Zinc finger BED domain-containing protein 6 (Zbed6) in Mus musculus

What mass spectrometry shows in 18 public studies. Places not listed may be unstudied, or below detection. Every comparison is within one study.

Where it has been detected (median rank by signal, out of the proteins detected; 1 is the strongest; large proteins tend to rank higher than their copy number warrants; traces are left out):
- Hepa 1-6 cells | #3700 of 7800 (1 study)
- embryo head | #3600 of 7400 (1 study)
- somites | #4200 of 7500 (1 study)
- anterior presomitic mesoderm | #4300 of 7500 (1 study)
- posterior presomitic mesoderm | #4400 of 7400 (1 study)
- embryo | #4000 of 5700 (1 study)
- Th17 cells | #4100 of 6000 (1 study)
- hepatoma cells | #5000 of 8600 (1 study)
- embryonic fibroblasts | #4600 of 7100 (4 studies, 3700 to 5400)
- embryonic stem cells | #4800 of 7200 (1 study)
- IMG microglial cells | #5400 of 8100 (1 study)

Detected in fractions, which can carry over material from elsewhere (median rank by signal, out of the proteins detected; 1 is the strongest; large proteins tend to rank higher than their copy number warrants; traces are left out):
- embryonic stem cells, chromatin | #2100 of 7900 (1 study)

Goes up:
- B cells purified from lymph nodes of adult C57BL/6 mice | anti-IgM + IL-4 (40 h) vs naive | quantified only in IgM + IL-4 (n=3)
- C2C12 mouse myotubes | T-cadherin siRNA vs control siRNA | 1.5x (n=4)

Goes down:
- splenic follicular B cells from mice, sorted and activated in culture with anti-IgM and IL-4 for 24 h | Myc knockout vs control | 1.6x (n=3)
- primary B cells from mouse lymph nodes, activated in culture | rapamycin vs no rapamycin, both with anti-IgM + anti-CD40 + IL-4 | quantified only in IgM+CD40+IL-4 (n=3)
- mouse EPP2 pancreatic cancer cells with doxycycline-induced Cas9 | Elp3 knockout vs control, both with 50 nM rapamycin | 1.8x (n=5)
- mouse Hepa1-6 hepatoma cells | 6-AN/Cys@ZIF-8 (24 h) vs untreated | 1.5x (n=4)

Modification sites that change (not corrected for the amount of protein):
- S383 phosphorylation (D2EAC2): mouse 3T3-L1 adipocytes differentiated in culture | dexamethasone vs untreated, both insulin-stimulated | 2.2x lower (n=4)
- S383 phosphorylation (D2EAC2): mouse embryonic stem cells (E14TG2a) differentiated towards epiblast-like cells | 72 h of epiblast-like cell induction vs untreated | 3x lower (n=4)